HexCer 18:1;O3/22:0;O

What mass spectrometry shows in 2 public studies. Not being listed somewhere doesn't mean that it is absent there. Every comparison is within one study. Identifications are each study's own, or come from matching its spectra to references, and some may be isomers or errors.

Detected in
• aerial parts (Arabidopsis thaliana) — 1 study
• shoot (Arabidopsis thaliana) — 1 study
• fruit (Fragaria x ananassa) — 1 study
• leaf (Lactuca sativa) — 1 study
• fruit (Malus domestica) — 1 study
• leaf (Ocimum basilicum) — 1 study
• aerial parts (Oryza sativa) — 1 study
• aerial parts (Solanum melongena) — 1 study